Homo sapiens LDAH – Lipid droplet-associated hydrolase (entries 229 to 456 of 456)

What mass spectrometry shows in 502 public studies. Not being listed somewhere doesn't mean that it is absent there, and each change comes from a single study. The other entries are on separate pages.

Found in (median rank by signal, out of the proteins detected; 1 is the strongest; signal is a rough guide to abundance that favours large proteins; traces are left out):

  HL-60 cells — rank 3300 of 5700 (3 studies, 3000 to 3600)
  foreskin fibroblasts — rank 3700 of 7200 (1 study)
  liver spheroids — rank 3400 of 5900 (1 study)
  breast — rank 3800 of 7300 (1 study)
  cortical organoids — rank 3100 of 4800 (3 studies, 2200 to 4100)
  H1299 cells — rank 3800 of 7500 (2 studies, 3000 to 4600)
  SW1990 cells — rank 3700 of 7000 (1 study)
  bone marrow mesenchymal stromal cells — rank 3400 of 5800 (1 study)
  brain microvascular endothelial cells — rank 3200 of 5300 (3 studies, 3200 to 4100)
  OCI-AML3 cells — rank 3000 of 4500 (2 studies, 2000 to 4000)
  MCF7 cells — rank 3900 of 7800 (8 studies, middle half 2900 to 4700)
  Calu-3 cells (Homo sapiens with Severe acute respiratory syndrome coronavirus 2) — rank 3800 of 7400 (4 studies, 2200 to 5000)
  SW620 cells — rank 3700 of 6800 (3 studies, 3300 to 4000)
  organotypic epidermis — rank 3600 of 6700 (1 study)
  skin — rank 3100 of 4700 (1 study)
  Caco-2 cells (Homo sapiens with Severe acute respiratory syndrome coronavirus 2) — rank 3300 of 5200 (3 studies, 2700 to 3900)
  KYSE-270 cells — rank 4100 of 8300 (1 study)
  melanoma cells — rank 3900 of 7400 (1 study)
  RS4;11 cells — rank 3500 of 5800 (1 study)
  high-grade glioma — rank 3100 of 4600 (1 study)
  monocyte-derived macrophages — rank 3500 of 5900 (3 studies, 2300 to 3900)
  Ewing sarcoma xenograft tumors (Homo sapiens with Mus musculus) — rank 3400 of 5600 (1 study)
  colon mucosa — rank 3200 of 4900 (1 study)
  DLD-1 cells — rank 4300 of 8900 (3 studies, 2500 to 5100)
  LPS141 cells — rank 3700 of 6600 (1 study)
  myocardium — rank 3600 of 6000 (1 study)
  Huh7 cells (Homo sapiens with Severe acute respiratory syndrome coronavirus 2) — rank 4000 of 7600 (1 study)
  HFFF-TERT fibroblasts (Homo sapiens with Human betaherpesvirus 5) — rank 3600 of 6200 (1 study)
  NB4 cells — rank 3600 of 6000 (1 study)
  OPM-2 cells — rank 4200 of 8100 (1 study)
  A549 cells (Homo sapiens with Influenza B virus) — rank 3400 of 5300 (1 study)
  U-937 cells — rank 3700 of 6400 (3 studies, 2400 to 4500)
  PLB-985 cells — rank 3600 of 5900 (1 study)
  NT2-D1 cells — rank 3300 of 4800 (1 study)
  iPSC-derived cardioids — rank 3200 of 4600 (1 study)
  SK-N-SH cells (Homo sapiens with Severe acute respiratory syndrome coronavirus 2) — rank 3200 of 4600 (1 study)
  CD4+ CAR-T cells — rank 3400 of 5100 (1 study)
  KG-1a cells — rank 3700 of 6000 (1 study)
  lung — rank 4400 of 8800 (3 studies, 3800 to 5300)
  MOLT-4 cells — rank 3700 of 6100 (1 study)
  craniopharyngioma — rank 3500 of 5300 (1 study)
  choroid plexus organoids — rank 3800 of 6300 (1 study)
  Kasumi-1 cells — rank 3500 of 5200 (2 studies, 3100 to 3900)
  SK-MEL-28 cells — rank 5000 of 11000 (1 study)
  ME-1 cells — rank 3700 of 5800 (1 study)
  stem cell-derived cerebral organoids — rank 3600 of 5600 (1 study)
  MIA PaCa-2 cells — rank 4000 of 6900 (4 studies, 2900 to 4700)
  SIG-M5 cells — rank 3700 of 5800 (1 study)
  A375R cells — rank 3700 of 5600 (1 study)
  HCT116 cells — rank 4100 of 7200 (11 studies, middle half 3900 to 4600)
  HaCaT cells — rank 4600 of 9000 (2 studies, 3800 to 5500)
  keratinocytes — rank 3400 of 4900 (1 study)
  hepatic stellate cells — rank 3900 of 6400 (1 study)
  HEK293 cells — rank 4300 of 7700 (11 studies, middle half 3600 to 4500)
  Huh7 cells — rank 4400 of 7900 (6 studies, 1800 to 6300)
  Mono-Mac-6 cells — rank 3800 of 6000 (1 study)
  SU.86.86 cells — rank 4400 of 7900 (1 study)
  T47D cells — rank 3800 of 5900 (1 study)
  gastric cancer cell lines — rank 4300 of 7500 (1 study)
  EOL-1 cells — rank 3800 of 5900 (1 study)
  iPSC-derived dopaminergic neurons — rank 4700 of 8800 (1 study)
  gingival fibroblasts (Homo sapiens with Human alphaherpesvirus 1) — rank 3600 of 5200 (1 study)
  kidney tubulointerstitium — rank 4200 of 6800 (1 study)
  293T cells — rank 4400 of 7600 (1 study)
  HEK293T cells — rank 4400 of 7400 (11 studies, middle half 3200 to 4800)
  synovial fibroblasts — rank 4000 of 6000 (1 study)
  A-498 cells — rank 4400 of 7400 (1 study)
  TT cells — rank 4700 of 8100 (1 study)
  Flp-In T-REx 293 cells — rank 4700 of 8300 (1 study)
  tumor pericytes — rank 3900 of 5600 (1 study)
  dermal microvascular endothelial cells — rank 4200 of 6700 (2 studies, 4000 to 4500)
  293T cells (Homo sapiens with Severe acute respiratory syndrome coronavirus 2) — rank 4500 of 7600 (1 study)
  TEX cells — rank 4300 of 6800 (1 study)
  pericytes — rank 4200 of 6500 (1 study)
  pancreatic tumor — rank 4800 of 8200 (2 studies, 4200 to 5400)
  GP2d cells — rank 4200 of 6200 (1 study)
  fibroblasts (Homo sapiens with Human betaherpesvirus 5) — rank 4400 of 6900 (1 study)
  colon organoids — rank 4400 of 6800 (1 study)
  SK-MEL-147 cells — rank 4800 of 8000 (1 study)
  KM12SM cells — rank 4400 of 6700 (1 study)
  Huh7 cells (Homo sapiens with SARS coronavirus) — rank 4300 of 6500 (1 study)
  CD34+ hematopoietic stem/progenitor cells — rank 4500 of 7000 (1 study)
  kidney cortex — rank 4200 of 6200 (1 study)
  valve interstitial cells — rank 4700 of 7600 (1 study)
  LNCaP AI cells — rank 4400 of 6700 (1 study)
  H460 cells — rank 4400 of 6500 (1 study)
  liver metastasis — rank 4600 of 7000 (1 study)
  SK-MEL-2 cells — rank 4400 of 6600 (1 study)
  fibroblasts (Homo sapiens with Murine respirovirus) — rank 4700 of 7300 (1 study)
  pericytes (Homo sapiens with Severe acute respiratory syndrome coronavirus 2) — rank 4400 of 6500 (1 study)
  Huh7 cells (Homo sapiens with MERS coronavirus) — rank 4500 of 6900 (1 study)
  OECM-1 cells — rank 4500 of 6700 (1 study)
  pericytes (Homo sapiens with Human immunodeficiency virus 1 with Severe acute respiratory syndrome coronavirus 2) — rank 4500 of 6500 (1 study)
  NCI-H1568 cells — rank 4800 of 7200 (1 study)
  KBM-7 cells — rank 4900 of 7500 (1 study)
  Hep3B2.1-7 cells — rank 4600 of 6600 (1 study)
  head and neck squamous cell carcinoma tumor — rank 5500 of 9200 (1 study)
  mesenchymal stem cells — rank 5100 of 7500 (1 study)
  MDA-MB-231 cells — rank 5700 of 9400 (3 studies, 5600 to 6300)
  MCF7 and T47D cells — rank 5100 of 7400 (1 study)
  RKO cells — rank 5100 of 7400 (1 study)
  PANC-1 cells — rank 5400 of 8200 (2 studies, 4800 to 6000)
  NCI-H2030 cells — rank 5400 of 7900 (1 study)
  1321N1 cells — rank 6300 of 11000 (1 study)
  COR-L24 cells — rank 5600 of 8500 (1 study)
  D283 Med cells — rank 6200 of 9600 (1 study)
  LS180 cells — rank 6600 of 11000 (1 study)
  ovarian tumor — rank 6200 of 8900 (1 study)
  SNU-C5 cells (Homo sapiens with Escherichia coli) — rank 6300 of 9100 (1 study)
  MDA-MB-468 cells — rank 6900 of 11000 (1 study)

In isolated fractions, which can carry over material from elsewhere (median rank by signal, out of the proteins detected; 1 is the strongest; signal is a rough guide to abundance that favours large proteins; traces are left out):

  THP-1 macrophages, lipid droplets — rank 70 of 1600 (1 study)
  SUM159PT cells, lipid droplets — rank 50 of 620 (1 study)
  P493-6 cells, membranes — rank 330 of 2700 (1 study)
  HEK293T cells, SEC61b-positive ER membrane vesicles — rank 490 of 1700 (1 study)
  NB-EBC1 cells, plasma membrane — rank 870 of 5000 (1 study)
  A549 cells, late endosomes (Homo sapiens with Influenza A virus) — rank 1100 of 7200 (1 study)
  HEK293T cells, REEP5-positive ER membrane vesicles — rank 780 of 3700 (1 study)
  NBL-S cells, plasma membrane — rank 1000 of 4800 (1 study)
  SK-N-BE(2)-C cells, plasma membrane — rank 1000 of 4900 (1 study)
  NLF cells, plasma membrane — rank 1000 of 4300 (1 study)
  neuroblastoma xenograft, plasma membrane — rank 1000 of 4400 (1 study)
  IMR-90 cells, insoluble fraction — rank 1400 of 7300 (1 study)
  SH-SY5Y cells, plasma membrane — rank 1200 of 4600 (1 study)
  NGP cells, plasma membrane — rank 1300 of 5500 (1 study)
  A549 cells, early endosomes (Homo sapiens with Influenza A virus) — rank 1800 of 7400 (1 study)

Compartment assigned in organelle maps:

  endoplasmic reticulum — MRC-5 cells, HEK293 cells, iNeurons, A549 cells

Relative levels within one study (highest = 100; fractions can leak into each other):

  autonomic ganglia cancer cell lines 100, biliary tract cancer cell lines 92, haematopoietic and lymphoid cancer cell lines 82, urinary tract cancer cells 75, down to prostate cancer cell lines 16
  SK-BR-3 cells 100, HCC1569 cells 70, MCF7 cells 61, LCC2 cells 55, down to HCC70 cells 27
  HCC1419 cells 100, T47D cells 65, CAL-51 cells 63, MDA-MB-157 cells 61, down to SUM149PT cells 39
  SUM185PE cells 100, MDA-MB-468 cells 51, MDA-MB-453 cells 45, HCC1937 cells 45, down to BT-549 cells 22
  hepatocytes 100, Kupffer cells 32, liver sinusoidal endothelial cells 20, hepatic stellate cells 12
  HEL92.1.7 cells 100, MM1 cells 89, MM6 cells 88, KG-1 cells 82, down to ML-2 cells 19
  SH-4 cells 100, G-361 cells 58, SK-MEL-3 cells 57, RPMI-7951 cells 46, down to A375 cells 37
  SK-N-AS cells 100, Jurkat cells 85, CAL-33 cells 31, HEK293T cells 12
  adipocytes 100, white adipose tissue 45, stromal vascular fraction 18
  HepG2 cells 100, PLC/PRF/5 cells 91, Hep3B cells 54, Huh7 cells 44, down to HuH-1 cells 12
  K562 cells 100, Jurkat cells 73, LPS141 cells 62, SK-MEL-2 cells 50, down to NCI-H1975 cells 24
  HepG2 cells 100, PLC/PRF/5 cells 91, Hep3B cells 54, Huh7 cells 43, down to HuH-1 cells 12
  astrocytes 100, GIN28 cells 53, GIN8 cells 39, GIN31 cells 24
  astrocytes membranes 100, GIN8 cells membranes 38, GIN28 cells membranes 31, GIN31 cells membranes 25
  fractions of neural stem cells: cytosol 100, whole 90, nucleus 23
  fractions of HEK293T cells: REEP5-positive ER membrane vesicles 100, microsomes 15, whole 6
  fractions of HEK293T cells: SEC61b-positive ER membrane vesicles 100, microsomes 23, whole 9

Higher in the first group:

  riboflavin-deficient vs 1 µM riboflavin medium, 144 h — human A375 melanoma cells — 1.8-fold (n=5)
  HIV-1 and SARS-CoV-2 co-infection vs mock — primary human brain astrocytes cultured from healthy cortical tissue — 1.3-fold (n=3)
  EBV infection (4 days) vs uninfected — primary B cells isolated from human peripheral blood and cultured — 1.3-fold (n=3)
  EBV infection (7 days) vs uninfected — primary B cells isolated from human peripheral blood and cultured — 1.4-fold (n=3)
  EBV infection (14 days) vs uninfected — primary B cells isolated from human peripheral blood and cultured — 1.5-fold (n=3)
  EBV infection (28 days) vs uninfected — primary B cells isolated from human peripheral blood and cultured — 1.7-fold (n=3)
  day 25 vs day 0 of differentiation — human cerebral organoids derived from stem cells — 1.5-fold (n=4)
  cortical organoids (BrainPhys medium) vs undifferentiated iPSCs — 10-week cortical organoids differentiated from human induced pluripotent stem cells vs human induced pluripotent stem cells (UCLiOO017-A-1 line) — 2.8-fold (n=3)
  rosiglitazone vs solvent control — adipocytes differentiated in culture from stromal vascular fraction cells of human subcutaneous adipose tissue — 2-fold (n=7)
  embryoid body differentiation vs undifferentiated stem cells — embryoid bodies differentiated from human H9 embryonic stem cells vs human H9 embryonic stem cells — 1.3-fold (n=3)
  auxin-induced UPF1 depletion (15 h) vs DMSO — human HCT116 cells with auxin-inducible degron-tagged UPF1 — 1.6-fold (n=5)
  auxin-induced UPF1 depletion (18 h) vs DMSO — human HCT116 cells with auxin-inducible degron-tagged UPF1 — 1.7-fold (n=5)
  auxin-induced UPF1 depletion (24 h) vs DMSO — human HCT116 cells with auxin-inducible degron-tagged UPF1 — 1.9-fold (n=4)
  FLAG-UPF3A overexpression vs wild type — human HEK293 cells — quantified only in UPF3A overexpression (n=4)
  ATPAF1, ATPAF2 and FMC1 triple knockout vs wild type — mitoplasts from human HEK293 cells — 1.7-fold (n=2)
  Torin2 (24 h) vs DMSO — human HMC3 microglial cells — 1.8-fold (n=3)
  induced hepatocytes vs iPSCs, both control — induced hepatocytes differentiated from human iPSCs in culture vs human induced pluripotent stem cells — 1.6-fold (n=5)
  FAM134A/B/C, TEX264 and CCPG1 quintuple knockout vs wild type — day-12 induced neurons derived from human H9 embryonic stem cells — 1.4-fold (n=3)
  9 days of differentiation vs undifferentiated iPSCs — human iPSC-derived NGN2-induced glial-free excitatory neurons (igNeurons) differentiated from iPSCs — 1.5-fold (n=3)
  day 3 vs day 0 of doxycycline-induced NGN3 differentiation — human NGN3-inducible iPSC-derived neurons (NGN3m line) differentiated in culture — 1.7-fold (n=3)
  day 5 vs day 0 of doxycycline-induced NGN3 differentiation — human NGN3-inducible iPSC-derived neurons (NGN3m line) differentiated in culture — 1.8-fold (n=3)
  day 7 of differentiation vs day 0 iPSCs — human Ff-I01 iPSCs differentiated into hepatocyte-like cells in 2D culture — 1.4-fold (n=3)
  day 9 of differentiation vs day 0 iPSCs — human Ff-I01 iPSCs differentiated into hepatocyte-like cells in 2D culture — 1.5-fold (n=3)
  day 11 of differentiation vs day 0 iPSCs — human Ff-I01 iPSCs differentiated into hepatocyte-like cells in 2D culture — 1.6-fold (n=3)
  day 13 of differentiation vs day 0 iPSCs — human Ff-I01 iPSCs differentiated into hepatocyte-like cells in 2D culture — 2.1-fold (n=3); this study has 2 more such comparisons
  LNCaP prostate cancer cells vs benign RWPE-1 cells, both in MEM — human LNCaP prostate cancer cells vs human RWPE-1 benign prostate epithelial cells — 2.5-fold (n=3)
  doxycycline-induced CDS2 knockout vs DMSO vehicle — human OMM2.5 uveal melanoma cells expressing Cas9 with a doxycycline-inducible CDS2 sgRNA — 1.5-fold (n=3)
  day 18 vs day 0 of neuronal induction, 2D culture — human ReNcell neural stem cells differentiated into neurons — 1.5-fold (n=2)
  KSFM vs MEM culture medium in RWPE-1 cells — human RWPE-1 benign prostate epithelial cells — 1.7-fold (n=3)
  differentiated vs undifferentiated, wild type — human SH-SY5Y neuroblastoma cells — 1.6-fold (n=3)
  differentiation for 10 days vs undifferentiated, wild type — human SH-SY5Y neuroblastoma cells — 1.6-fold (n=3)
  MZ1-resistant vs parental — human SUM159 breast cancer cells — 1.8-fold (n=4)
  2% DMSO vs N2B27 medium without DMSO — human naive pluripotent stem cells differentiated in 2D culture toward trophectoderm — 1.5-fold

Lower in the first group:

  22Rv1 prostate cancer cells vs benign RWPE-1 cells, both in MEM — human 22Rv1 prostate cancer cells vs human RWPE-1 benign prostate epithelial cells — quantified only in RWPE-1 MEM (n=3)
  gemcitabine (20 nM, 24 h) vs untreated — human A375 melanoma cells — 1.8-fold (n=3)
  1% O2 vs 20% O2 for 7 days — primary human coronary artery endothelial cells cultured for 7 days — 1.9-fold (n=5)
  Torin vs DMSO — cultured human cells (FamC set) — 1.4-fold (n=4)
  FBL knockdown vs scrambled control, 48 h — cultured human cells — 1.7-fold (n=3)
  ATP5MG-tFT expression vs no fusion protein — human HEK293 Flp-In T-REx cells — quantified only in no fusion (n=4)
  miR-34a vs negative control siRNA — human HEK293T cells — 1.3-fold (n=5)
  HNF4A DNA-binding domain deletion vs wild type, at day 9 — hepatic progenitor cells (day 9 of differentiation) derived from human embryonic stem cells — 1.5-fold (n=4)
  HNF4A DNA-binding domain deletion vs wild type, at day 16 — immature hepatocytes (day 16 of differentiation) derived from human embryonic stem cells — 2.2-fold (n=4)
  25 µM mitragynine (24 h) vs DMSO vehicle — human HT-29 colorectal adenocarcinoma cells — 1.7-fold (n=5)
  day 7 vs day 0 of differentiation — human imBMEP-A immortalized bone marrow erythroid progenitor cells — 1.6-fold (n=8)
  day 1 vs day 0 of neuronal differentiation — H9 human embryonic stem cells differentiating into induced neurons by NGN2 induction — 1.6-fold (n=2)
  day 4 vs day 0 of neuronal differentiation — H9 human embryonic stem cells differentiating into induced neurons by NGN2 induction — 1.3-fold (n=2)
  passage 0 vs day 17 of differentiation — human induced pluripotent stem cells differentiated into keratinocytes in culture — 1.6-fold (n=5)
  chronic BRAF-inhibitor resistant vs parental, both DMSO-treated — human K029A melanoma cells — 2.2-fold (n=3)
  day 34 vs day 22 of differentiation — kidney organoids differentiated from human induced pluripotent stem cells — 2.4-fold (n=3)
  long-term estrogen-deprived (LTED) vs parental, both serum-starved and unstimulated — human MCF7 breast cancer cells — 2.5-fold (n=3)
  long-term estrogen-deprived (LTED) cells in their own estrogen-free medium vs parental cells in normal medium — human MCF7 breast cancer cells — 1.5-fold (n=3)
  long-term estrogen deprivation vs parental regular medium — human MCF7 breast cancer cells — 1.9-fold (n=3)
  cisplatin-resistant vs cisplatin-sensitive — human MDA-MB-231 triple-negative breast cancer cells — 2.4-fold (n=3)
  PC3 prostate cancer cells vs benign RWPE-1 cells, both in MEM — human PC3 prostate cancer cells vs human RWPE-1 benign prostate epithelial cells — quantified only in RWPE-1 MEM (n=3)

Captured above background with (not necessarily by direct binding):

  ILS-1 probe with UV crosslinking vs DMSO — avidin pull-downs of the soluble fraction from human A549 cells — 9-fold (n=6)
  x-alk-IAA probe with UV vs DMSO vehicle — neutravidin pull-downs of clicked probe-labeled proteins from human epithelial cancer cells — quantified only in x-alk-IAA UV (n=4)
  x-alk-IAA probe with UV vs without UV — neutravidin pull-downs of clicked probe-labeled proteins from human epithelial cancer cells — 6.5-fold (n=4)
  x-alk-TA probe with UV vs without UV — neutravidin pull-downs of clicked probe-labeled proteins from human epithelial cancer cells — quantified only in x-alk-TA UV (n=4)
  APEX2-ULK1 vs APEX2 alone, both with non-targeting siRNA — APEX2 proximity-labelling streptavidin pull-downs from human HEK293 Flp-In T-REx cells — 6.4-fold (n=3)
  FLAG-USP19 pull-down vs FLAG-MXRA8 pull-down — anti-FLAG pull-downs from human HEK293T cells — 3-fold (n=4)
  EV RNA-tagged pull-down vs control, 3 h co-incubation — RNA-binding protein pull-downs from human Jurkat T cells co-incubated with EVs from RBE cells — 3.3-fold (n=3)
  EV RNA-tagged pull-down vs control, 5 h co-incubation — RNA-binding protein pull-downs from human Jurkat T cells co-incubated with EVs from RBE cells — 8.9-fold (n=3)
  673A-MA probe pull-down vs DMSO no-probe control — streptavidin pull-downs from human cells with doxycycline-induced NRAS Q61R expression after 14 days of senescence induction — 5.6-fold (n=4)
  probe 1 vs Navtemadlin alone without probe — streptavidin-enriched proteins from human SJSA-1 cells photo-crosslinked with clickable probes — quantified only in Probe 1 (n=4)
  probe 2 vs Navtemadlin alone without probe — streptavidin-enriched proteins from human SJSA-1 cells photo-crosslinked with clickable probes — quantified only in Probe 2 (n=4)
  OB-b3 probe (1 µM) vs null probe (20 µM) — biotin-azide Neutravidin pull-downs of photo-crosslinked probe-labelled proteins from human SJSA-1 cells — 7.7-fold (n=4)
  PP-2 probe (5 µM) vs null probe (20 µM) — biotin-azide Neutravidin pull-downs of photo-crosslinked probe-labelled proteins from human SJSA-1 cells — 8-fold (n=4)
  OB-b3 probe vs parent compound OB-b alone — streptavidin-type (NeutrAvidin) enrichment of probe-labelled proteins from human SJSA-1 cells — quantified only in probe (n=4)
  APEX2-ULK1 wild type vs APEX2 alone, both tethered to mitochondria — APEX2 proximity-labelling streptavidin pull-downs from human U2OS Flp-In T-REx cells expressing mitochondria-anchored FRB-FIS1 — 3.2-fold (n=3)
  APEX2-ULK1-K46I vs APEX2 alone, both tethered to mitochondria — APEX2 proximity-labelling streptavidin pull-downs from human U2OS Flp-In T-REx cells expressing mitochondria-anchored FRB-FIS1 — 4.1-fold (n=3)

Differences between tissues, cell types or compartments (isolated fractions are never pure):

  late vs early endosomes, infected without amphotericin B — Homo sapiens A549 cells — 2.1-fold higher (n=3)
  primary adipocytes vs stromal vascular fraction — Homo sapiens — 5.4-fold higher (n=7)
  immune-enriched vs tumor-enriched cellular neighborhood — archival FFPE triple-negative breast cancer tissue, laser-microdissected cellular neighborhoods — 1.6-fold higher (n=4)
  membrane/organelle fraction vs cytosol, resting cells — Homo sapiens CD4+ T cells — 5.3-fold higher (n=3)
  isolated cerebral vessels vs bulk cortical tissue — cortical brain tissue of healthy adult humans — 4.6-fold higher (n=4)
  immortalized HCMEC/D3 cells vs primary HBMVEC — Homo sapiens — 1.7-fold lower (n=3)
  nuclear fraction vs cytoplasmic fraction — Homo sapiens HEK293F cells — quantified only in cytoplasm input (n=4)
  microsomes vs cell lysate — human HEK293T cells expressing cleavable epitope-tagged REEP5 — 2.4-fold higher (n=3)
  microsomes vs cell lysate — human HEK293T cells expressing cleavable epitope-tagged SEC61b — 2.3-fold higher (n=3)
  hepatic stellate cells vs hepatocytes — Homo sapiens — 8-fold lower (n=3)
  HepG2 cells vs PH5CH hepatocytes — Homo sapiens — 6.1-fold higher (n=3)
  liver sinusoidal endothelial cells vs hepatocytes — Homo sapiens — 4.9-fold lower (n=3)
  nucleus vs whole cell input — human neural stem cells — 4-fold lower (n=4)
  nucleus vs cytosol — human neural stem cells — 4.3-fold lower (n=4)
  whole adipose tissue vs stromal vascular fraction — Homo sapiens — 2.3-fold higher (n=7)